# Danio rerio itih3b.1 – Inter-alpha (Globulin) inhibitor H3

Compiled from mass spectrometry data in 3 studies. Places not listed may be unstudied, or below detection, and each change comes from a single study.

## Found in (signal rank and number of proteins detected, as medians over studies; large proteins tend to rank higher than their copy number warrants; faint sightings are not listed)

sperm [no. 1400 of 4700 (1 study)]
liver [no. 1600 of 5200 (1 study)]
larva [no. 3700 of 6000 (1 study)]

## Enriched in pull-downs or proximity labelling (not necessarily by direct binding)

BONCAT (DBCO-agarose click) pull-downs from whole zebrafish larvae | AHA-labeled (4 mM, 48 h) vs unlabeled control | quantified only in AHA 48 h (n=3)